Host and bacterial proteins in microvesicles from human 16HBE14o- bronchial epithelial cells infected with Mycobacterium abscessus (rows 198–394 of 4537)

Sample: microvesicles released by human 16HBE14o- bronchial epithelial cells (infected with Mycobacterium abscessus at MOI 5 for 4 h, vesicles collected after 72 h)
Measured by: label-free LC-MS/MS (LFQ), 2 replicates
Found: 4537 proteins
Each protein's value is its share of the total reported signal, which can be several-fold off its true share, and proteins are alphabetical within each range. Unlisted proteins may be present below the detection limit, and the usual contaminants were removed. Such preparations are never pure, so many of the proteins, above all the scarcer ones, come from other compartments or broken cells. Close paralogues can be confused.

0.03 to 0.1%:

| Gene | Accession | Protein name | Matched species | Usual location |
| --- | --- | --- | --- | --- |
| acsA | B1MFX4 | Acetyl-coenzyme A synthetase | Mycobacteroides abscessus |  |
| AHCY | P23526 | Adenosylhomocysteinase | Homo sapiens | cytoplasm and melanosome |
| ahcY | B1MF64 | Adenosylhomocysteinase | Mycobacteroides abscessus |  |
| ANXA5 | P08758 | Annexin A5 | Homo sapiens |  |
| ARF1/ARF3 | P84077 | ADP-ribosylation factor 1 | Homo sapiens | Golgi and synapse |
| ARF5 | P84085 | ADP-ribosylation factor 5 | Homo sapiens | Golgi and cytoplasm |
| ATP1A1 | P05023 | Sodium/potassium-transporting ATPase subunit alpha-1 | Homo sapiens | cell membrane and basolateral cell membrane |
| ATP5F1A | P25705 | ATP synthase F(1) complex subunit alpha, mitochondrial | Homo sapiens | mitochondrion and cell membrane |
| atpFH | B1MLV9 | ATP synthase subunit b-delta | Mycobacteroides abscessus | cell membrane |
| C1QBP | Q07021 | Complement component 1 Q subcomponent-binding protein, mitochondrial | Homo sapiens | mitochondrion and nucleus |
| CCT2 | P78371 | T-complex protein 1 subunit beta | Homo sapiens | cytoplasm |
| CCT3 | P49368 | T-complex protein 1 subunit gamma | Homo sapiens | cytoplasm |
| CCT4 | P50991 | T-complex protein 1 subunit delta | Homo sapiens | cytoplasm and melanosome |
| CCT6A | P40227 | T-complex protein 1 subunit zeta | Homo sapiens | cytoplasm |
| CCT7 | Q99832 | T-complex protein 1 subunit eta | Homo sapiens | cytoplasm |
| CCT8 | P50990 | T-complex protein 1 subunit theta | Homo sapiens | cytoplasm and cytoskeleton |
| CIT | O14578 | Citron Rho-interacting kinase | Homo sapiens | cytoplasm |
| CLIC4 | Q9Y696 | Chloride intracellular channel protein 4 | Homo sapiens | cytoplasm and cytoskeleton |
| clpP | B1MMV5 | ATP-dependent Clp protease proteolytic subunit | Mycobacteroides abscessus |  |
| CLTC | Q00610 | Clathrin heavy chain 1 | Homo sapiens | cytoplasmic vesicle membrane and membrane |
| CROCC | Q5TZA2 | Rootletin | Homo sapiens | cytoplasm and cytoskeleton |
| CSRP1 | P21291 | Cysteine and glycine-rich protein 1 | Homo sapiens | nucleus |
| CSTB | P04080 | Cystatin-B | Homo sapiens | cytoplasm and nucleus |
| DSTN | P60981 | Destrin | Homo sapiens |  |
| eno | B1MKG1 | Enolase | Mycobacteroides abscessus | cytoplasm and secreted |
| EPCAM | P16422 | Epithelial cell adhesion molecule | Homo sapiens | lateral cell membrane and cell junction |
| ettA | B1MMT3 | Energy-dependent translational throttle protein EttA | Mycobacteroides abscessus |  |
| FLNA | P21333 | Filamin-A | Homo sapiens | cytoplasm and cell cortex |
| GNB2 | P62879 | Guanine nucleotide-binding protein G(I)/G(S)/G(T) subunit beta-2 | Homo sapiens | cytoplasm and perinuclear region |
| grpE | B1MIX4 | Protein GrpE | Mycobacteroides abscessus |  |
| H2BC21/H2BC3/H2BC17/… | Q16778 | Histone H2B type 2-E | Homo sapiens | nucleus and chromosome |
| HLA-B | P01889 | HLA class I histocompatibility antigen, B alpha chain | Homo sapiens | cell membrane and endoplasmic reticulum |
| HLA-C | P10321 | HLA class I histocompatibility antigen, C alpha chain | Homo sapiens | cell membrane and endoplasmic reticulum |
| HMGB1 | P09429 | High mobility group protein B1 | Homo sapiens | nucleus and chromosome |
| HNRNPD | Q14103 | Heterogeneous nuclear ribonucleoprotein D0 | Homo sapiens | nucleus and cytoplasm |
| HNRNPH1 | P31943 | Heterogeneous nuclear ribonucleoprotein H | Homo sapiens | nucleus and nucleoplasm |
| HNRNPU | Q00839 | Heterogeneous nuclear ribonucleoprotein U | Homo sapiens | nucleus and chromosome |
| HSP90AB2P | Q58FF8 | Putative heat shock protein HSP 90-beta 2 | Homo sapiens | cytoplasm |
| HSPA9 | P38646 | Stress-70 protein, mitochondrial | Homo sapiens | mitochondrion and nucleus |
| HSPB1 | P04792 | Heat shock protein beta-1 | Homo sapiens | cytoplasm and nucleus |
| katG | B1MBD0 | Catalase-peroxidase | Mycobacteroides abscessus |  |
| KPNB1 | Q14974 | Importin subunit beta-1 | Homo sapiens | cytoplasm and nucleus |
| KRT7 | P08729 | Keratin, type II cytoskeletal 7 | Homo sapiens | cytoplasm |
| LGALS1 | P09382 | Galectin-1 | Homo sapiens | secreted and extracellular space |
| MAB_0025 | B1ME63 | Peptidyl-prolyl cis-trans isomerase | Mycobacteroides abscessus |  |
| MAB_0039c | B1ME77 | FHA domain-containing protein | Mycobacteroides abscessus |  |
| MAB_0546 | B1MGW1 | Probable ATP-dependent Clp protease ATP-binding subunit | Mycobacteroides abscessus |  |
| MAB_0553c | B1MGW8 | ABM domain-containing protein | Mycobacteroides abscessus |  |
| MAB_0567c | B1MGY1 | Lipoprotein lpqE | Mycobacteroides abscessus |  |
| MAB_0863 | B1MJ01 | Uncharacterized protein | Mycobacteroides abscessus |  |
| MAB_0885c | B1MJ23 | Hypothetical lipoprotein lpqH | Mycobacteroides abscessus |  |
| MAB_1026c | B1MJG0 | MPT63-like domain-containing protein | Mycobacteroides abscessus |  |
| MAB_1252 | B1MKP8 | DUF4245 domain-containing protein | Mycobacteroides abscessus |  |
| MAB_1327 | B1MLI8 | Ferredoxin | Mycobacteroides abscessus |  |
| MAB_1884c | B1MNR6 | Pyruvate dehydrogenase E1 component | Mycobacteroides abscessus |  |
| MAB_1925 | B1MNV7 | Haemophore haem-binding domain-containing protein | Mycobacteroides abscessus |  |
| MAB_1945c | B1MNX6 | Dihydrolipoamide acetyltransferase component of pyruvate dehydrogenase complex | Mycobacteroides abscessus |  |
| MAB_1978c | B1MP09 | Acyl-CoA synthetase | Mycobacteroides abscessus |  |
| MAB_2226c | B1MAN6 | Conserved hypothetical transmembrane protein | Mycobacteroides abscessus |  |
| MAB_2233c | B1MAP3 | Conserved hypothetical membrane protein | Mycobacteroides abscessus |  |
| MAB_2271c | B1MAT1 | Lipoprotein | Mycobacteroides abscessus |  |
| MAB_2403 | B1MB63 | FHA domain-containing protein | Mycobacteroides abscessus |  |
| MAB_2718c | B1MC26 | Band 7 domain-containing protein | Mycobacteroides abscessus |  |
| MAB_2726c | B1MC34 | MoxR family ATPase | Mycobacteroides abscessus |  |
| MAB_2759 | B1MC67 | Transketolase | Mycobacteroides abscessus |  |
| MAB_3304c | B1MDR1 | D-3-phosphoglycerate dehydrogenase | Mycobacteroides abscessus |  |
| MAB_3528c | B1MEZ8 | ATP-binding protein | Mycobacteroides abscessus |  |
| MAB_3631 | B1MF99 | Probable propionyl-CoA carboxylase beta chain 5 AccD5 | Mycobacteroides abscessus |  |
| MAB_3646c | B1MFB4 | L-lysine-epsilon aminotransferase | Mycobacteroides abscessus |  |
| MAB_3686c | B1MG15 | Isocitrate dehydrogenase [NADP] | Mycobacteroides abscessus |  |
| MAB_3840 | B1MGG9 | N-dimethylarginine dimethylaminohydrolase | Mycobacteroides abscessus |  |
| MAB_3841 | B1MGH0 | ornithine aminotransferase | Mycobacteroides abscessus |  |
| MAB_3843 | B1MGH2 | UspA domain-containing protein | Mycobacteroides abscessus |  |
| MAB_4083c | B1MID5 | Heparin-binding hemagglutinin (Adhesin) | Mycobacteroides abscessus |  |
| MAB_4088c | B1MIE0 | Possible mycolic acid synthase UmaA1 | Mycobacteroides abscessus |  |
| MAB_4100c | B1MIF2 | MbtH-like protein | Mycobacteroides abscessus |  |
| MAB_4105c | B1MIF7 | Methyltransferase MtfD | Mycobacteroides abscessus |  |
| MAB_4144 | B1MIJ6 | Uncharacterized protein | Mycobacteroides abscessus |  |
| MAB_4184c | B1MIN6 | Superoxide dismutase [Cu-Zn] | Mycobacteroides abscessus |  |
| MAB_4207 | B1MIQ9 | 4-aminobutyrate aminotransferase | Mycobacteroides abscessus |  |
| MAB_4208 | B1MIR0 | Succinate-semialdehyde dehydrogenase | Mycobacteroides abscessus |  |
| MAB_4254c | B1MIV6 | Fructose-bisphosphate aldolase | Mycobacteroides abscessus |  |
| MAB_4443 | B1MK06 | Probable 3-oxoacyl-[acyl-carrier protein] reductase | Mycobacteroides abscessus |  |
| MAB_4495 | B1MK57 | Uncharacterized protein | Mycobacteroides abscessus |  |
| MAB_4604c | B1ML28 | Short-chain dehydrogenase/reductase | Mycobacteroides abscessus |  |
| MAB_4898c | B1MMI1 | Single-stranded DNA-binding protein | Mycobacteroides abscessus |  |
| MAB_4941 | B1MMM4 | Thioredoxin | Mycobacteroides abscessus |  |
| MAL2 | Q969L2 | Protein MAL2 | Homo sapiens | cell membrane and apical cell membrane |
| MDH2 | P40926 | Malate dehydrogenase, mitochondrial | Homo sapiens | mitochondrion |
| metK | B1MCC8 | S-adenosylmethionine synthase | Mycobacteroides abscessus |  |
| MGST1 | P10620 | Microsomal glutathione S-transferase 1 | Homo sapiens | endoplasmic reticulum and mitochondrion |
| MIF | P14174 | Macrophage migration inhibitory factor | Homo sapiens | secreted and cytoplasm |
| MKI67 | P46013 | Proliferation marker protein Ki-67 | Homo sapiens | chromosome and nucleus |
| MT2A/MT1M/MT1X/… | P02795 | Metallothionein-2 | Homo sapiens |  |
| MYH14 | Q7Z406 | Myosin-14 | Homo sapiens |  |
| MYL12A/MYL12B | P19105 | Myosin regulatory light chain 12A | Homo sapiens |  |
| nusG | B1MH87 | Transcription termination/antitermination protein NusG | Mycobacteroides abscessus |  |
| P4HB | P07237 | Protein disulfide-isomerase | Homo sapiens | endoplasmic reticulum and melanosome |
| PCBP2 | Q15366 | Poly(rC)-binding protein 2 | Homo sapiens | nucleus and cytoplasm |
| pckG | B1MK64 | Phosphoenolpyruvate carboxykinase [GTP] | Mycobacteroides abscessus |  |
| PDIA4 | P13667 | Protein disulfide-isomerase A4 | Homo sapiens | endoplasmic reticulum and melanosome |
| PDIA6 | Q15084 | Protein disulfide-isomerase A6 | Homo sapiens | endoplasmic reticulum and cell membrane |
| PFN2 | C9J0J7 | Profilin | Homo sapiens |  |
| PHB2 | Q99623 | Prohibitin-2 | Homo sapiens | mitochondrion and cytoplasm |
| pnp | B1MD62 | Polyribonucleotide nucleotidyltransferase | Mycobacteroides abscessus | cytoplasm |
| ppa | B1MGT3 | Inorganic pyrophosphatase | Mycobacteroides abscessus |  |
| PPP2R1A | P30153 | Serine/threonine-protein phosphatase 2A 65 kDa regulatory subunit A alpha isoform | Homo sapiens | cytoplasm and nucleus |
| PRDX6 | P30041 | Peroxiredoxin-6 | Homo sapiens | cytoplasm and lysosome |
| PRSS1/PRSS3P2/PRSS2 | P07477 | Serine protease 1 | Homo sapiens | secreted and extracellular space |
| PTGES3 | Q15185 | Prostaglandin E synthase 3 | Homo sapiens | cytoplasm |
| PTMA | P06454 | Prothymosin alpha | Homo sapiens | nucleus |
| purS | B1MHX2 | Phosphoribosylformylglycinamidine synthase subunit PurS | Mycobacteroides abscessus |  |
| RAB11B/RAB11A | Q15907 | Ras-related protein Rab-11B | Homo sapiens | recycling endosome membrane and cytoplasmic vesicle |
| RACK1 | P63244 | Small ribosomal subunit protein RACK1 | Homo sapiens | cell membrane and cytoplasm |
| RANBP1 | P43487 | Ran-specific GTPase-activating protein | Homo sapiens |  |
| RFFL | J3KSI3 | Ring finger and FYVE like domain containing E3 ubiquitin protein ligase | Homo sapiens |  |
| RHOC | P08134 | Rho-related GTP-binding protein RhoC | Homo sapiens | cell membrane and cleavage furrow |
| RPL10A | P62906 | Large ribosomal subunit protein uL1 | Homo sapiens | cytoplasm |
| RPL13 | P26373 | Large ribosomal subunit protein eL13 | Homo sapiens | cytoplasm |
| RPL17 | P18621 | Large ribosomal subunit protein uL22 | Homo sapiens | cytoplasm |
| RPL19 | P84098 | Large ribosomal subunit protein eL19 | Homo sapiens | cytoplasm |
| RPL21 | P46778 | Large ribosomal subunit protein eL21 | Homo sapiens | cytoplasm and cytosol |
| RPL23A | P62750 | Large ribosomal subunit protein uL23 | Homo sapiens | cytoplasm and nucleus |
| RPL26/RPL26L1 | P61254 | Large ribosomal subunit protein uL24 | Homo sapiens | cytoplasm |
| RPL27 | P61353 | Large ribosomal subunit protein eL27 | Homo sapiens | cytoplasm and cytosol |
| RPL29 | P47914 | Large ribosomal subunit protein eL29 | Homo sapiens | cytoplasm |
| RPL3 | P39023 | Large ribosomal subunit protein uL3 | Homo sapiens | nucleus and nucleolus |
| RPL31 | P62899 | Large ribosomal subunit protein eL31 | Homo sapiens | cytoplasm |
| RPL32 | P62910 | Large ribosomal subunit protein eL32 | Homo sapiens | cytoplasm |
| RPL35 | P42766 | Large ribosomal subunit protein uL29 | Homo sapiens | cytoplasm |
| RPL35A | P18077 | Large ribosomal subunit protein eL33 | Homo sapiens | cytoplasm |
| RPL36 | Q9Y3U8 | Large ribosomal subunit protein eL36 | Homo sapiens | cytoplasm and cytosol |
| RPL36AL/RPL36A | Q969Q0 | Ribosomal protein eL42-like | Homo sapiens | cytoplasm |
| RPL5 | P46777 | Large ribosomal subunit protein uL18 | Homo sapiens | cytoplasm and nucleus |
| RPL9 | P32969 | Large ribosomal subunit protein uL6 | Homo sapiens | cytoplasm |
| rplB | B1MGE7 | Large ribosomal subunit protein uL2 | Mycobacteroides abscessus |  |
| rplD | B1MGE9 | Large ribosomal subunit protein uL4 | Mycobacteroides abscessus |  |
| rplE | B1MGD5 | Large ribosomal subunit protein uL5 | Mycobacteroides abscessus |  |
| rplF | B1MGC7 | Large ribosomal subunit protein uL6 | Mycobacteroides abscessus |  |
| rplI | B1MMH9 | Large ribosomal subunit protein bL9 | Mycobacteroides abscessus |  |
| rplK | B1MH86 | Large ribosomal subunit protein uL11 | Mycobacteroides abscessus |  |
| rplN | B1MGD7 | Large ribosomal subunit protein uL14 | Mycobacteroides abscessus |  |
| rplS | B1MDI1 | Large ribosomal subunit protein bL19 | Mycobacteroides abscessus |  |
| rplT | B1MAY3 | Large ribosomal subunit protein bL20 | Mycobacteroides abscessus |  |
| rplW | B1MGE8 | Large ribosomal subunit protein uL23 | Mycobacteroides abscessus |  |
| rpmB | B1MDN7 | Large ribosomal subunit protein bL28 | Mycobacteroides abscessus |  |
| rpmC | B1MGE2 | Large ribosomal subunit protein uL29 | Mycobacteroides abscessus |  |
| rpmD | B1MGC4 | Large ribosomal subunit protein uL30 | Mycobacteroides abscessus |  |
| rpmE | B1MLV0 | Large ribosomal subunit protein bL31 | Mycobacteroides abscessus |  |
| rpmF | B1MJK9 | Large ribosomal subunit protein bL32 | Mycobacteroides abscessus |  |
| rpmG2 | B1MH92 | Large ribosomal subunit protein bL33B | Mycobacteroides abscessus |  |
| rpoB | B1MH62 | DNA-directed RNA polymerase subunit beta | Mycobacteroides abscessus |  |
| rpoC | B1MH61 | DNA-directed RNA polymerase subunit beta' | Mycobacteroides abscessus |  |
| rpoZ | B1MCD0 | DNA-directed RNA polymerase subunit omega | Mycobacteroides abscessus |  |
| RPS11 | P62280 | Small ribosomal subunit protein uS17 | Homo sapiens | cytoplasm and nucleus |
| RPS13 | P62277 | Small ribosomal subunit protein uS15 | Homo sapiens | cytoplasm and nucleus |
| RPS14 | P62263 | Small ribosomal subunit protein uS11 | Homo sapiens | cytoplasm and nucleus |
| RPS15A | P62244 | Small ribosomal subunit protein uS8 | Homo sapiens | cytoplasm and nucleus |
| RPS20 | P60866 | Small ribosomal subunit protein uS10 | Homo sapiens | cytoplasm |
| RPS23 | P62266 | Small ribosomal subunit protein uS12 | Homo sapiens | cytoplasm and cytosol |
| RPS25 | P62851 | Small ribosomal subunit protein eS25 | Homo sapiens | cytoplasm |
| RPS27L | Q71UM5 | Ribosomal protein eS27-like | Homo sapiens |  |
| RPS5 | P46782 | Small ribosomal subunit protein uS7 | Homo sapiens | cytoplasm and nucleus |
| RPS7 | P62081 | Small ribosomal subunit protein eS7 | Homo sapiens | cytoplasm and cytoskeleton |
| rpsA | B1MAV6 | Small ribosomal subunit protein bS1 | Mycobacteroides abscessus |  |
| rpsB | B1MDF2 | Small ribosomal subunit protein uS2 | Mycobacteroides abscessus |  |
| rpsC | B1MGE4 | Small ribosomal subunit protein uS3 | Mycobacteroides abscessus |  |
| rpsF | B1MMI2 | Small ribosomal subunit protein bS6 | Mycobacteroides abscessus |  |
| rpsH | B1MGC8 | Small ribosomal subunit protein uS8 | Mycobacteroides abscessus |  |
| rpsM | B1MGA2 | Small ribosomal subunit protein uS13 | Mycobacteroides abscessus |  |
| rpsP | B1MDI6 | Small ribosomal subunit protein bS16 | Mycobacteroides abscessus |  |
| rpsR.1 | B1MMI0 | Small ribosomal subunit protein bS18 | Mycobacteroides abscessus |  |
| rpsS | B1MGE6 | Small ribosomal subunit protein uS19 | Mycobacteroides abscessus |  |
| SET | Q01105 | Protein SET | Homo sapiens | cytoplasm and cytosol |
| SFPQ | P23246 | Splicing factor, proline- and glutamine-rich | Homo sapiens | nucleus and cytoplasm |
| SLC25A3 | F8VVM2 | Solute carrier family 25 member 3 | Homo sapiens |  |
| SLC25A5 | P05141 | ADP/ATP translocase 2 | Homo sapiens | mitochondrion and membrane |
| SLC3A2 | P08195 | Amino acid transporter heavy chain SLC3A2 | Homo sapiens | apical cell membrane and cell membrane |
| STIP1 | P31948 | Stress-induced-phosphoprotein 1 | Homo sapiens | cytoplasm and nucleus |
| tal | B1MC68 | Transaldolase | Mycobacteroides abscessus |  |
| TBC1D15 | Q8TC07 | TBC1 domain family member 15 | Homo sapiens | cytoplasm |
| TFRC | P02786 | Transferrin receptor protein 1 | Homo sapiens | cell membrane and melanosome |
| tig | B1MMV3 | Trigger factor | Mycobacteroides abscessus | cytoplasm |
| TMSB4X | P62328 | Thymosin beta-4 | Homo sapiens | cytoplasm and cytoskeleton |
| TNC | P24821 | Tenascin | Homo sapiens | secreted and extracellular space |
| tpiA | B1MC85 | Triosephosphate isomerase | Mycobacteroides abscessus | cytoplasm |
| TPM3 | A0A087WWU8 | Tropomyosin 3 | Homo sapiens |  |
| TPT1 | P13693 | Translationally-controlled tumor protein | Homo sapiens | cytoplasm |
| tpx | B1MKT6 | Thiol peroxidase | Mycobacteroides abscessus |  |
| TUBA1A/TUBA3D/TUBA3C/… | Q71U36 | Tubulin alpha-1A chain | Homo sapiens | cytoplasm and cytoskeleton |
| TUBA1C | Q9BQE3 | Tubulin alpha-1C chain | Homo sapiens | cytoplasm and cytoskeleton |
| UBA1 | P22314 | Ubiquitin-like modifier-activating enzyme 1 | Homo sapiens | cytoplasm and mitochondrion |
| VCP | P55072 | Transitional endoplasmic reticulum ATPase | Homo sapiens | cytoplasm and cytosol |
| VDAC2 | P45880 | Non-selective voltage-gated ion channel VDAC2 | Homo sapiens | mitochondrion and membrane |
| WDR1 | O75083 | WD repeat-containing protein 1 | Homo sapiens | cytoplasm and cytoskeleton |
| YWHAG | P61981 | 14-3-3 protein gamma | Homo sapiens | cytoplasm and cytosol |
| YWHAQ | P27348 | 14-3-3 protein theta | Homo sapiens | cytoplasm |